Title: ureG, Urease accessory protein UreG, Helicobacter pylori [Q9ZMZ7]

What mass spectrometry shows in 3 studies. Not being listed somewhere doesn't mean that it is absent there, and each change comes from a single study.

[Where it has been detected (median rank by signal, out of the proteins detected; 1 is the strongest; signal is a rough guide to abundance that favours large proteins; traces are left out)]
- cultured cells: no. 94 of 1100 (3 studies, 58 to 96)

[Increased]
- shaving supernatant of live Helicobacter pylori strain J99 cells | trypsin shaving vs no trypsin, 10 min, unfixed cells | 2.4-fold (n=4)
- shaving supernatant of live Helicobacter pylori strain J99 cells | trypsin shaving vs no trypsin, 20 min, unfixed cells | 2.1-fold (n=4)
- shaving supernatant of live Helicobacter pylori strain J99 cells | trypsin shaving vs no trypsin, 30 min, unfixed cells | 2-fold (n=4)
- shaving supernatant of live Helicobacter pylori strain J99 cells | trypsin shaving vs no trypsin, 10 min, PFA-fixed cells | 1.6-fold (n=4)
- shaving supernatant of live Helicobacter pylori strain J99 cells | trypsin shaving vs no trypsin, 30 min, PFA-fixed cells | 1.5-fold (n=4)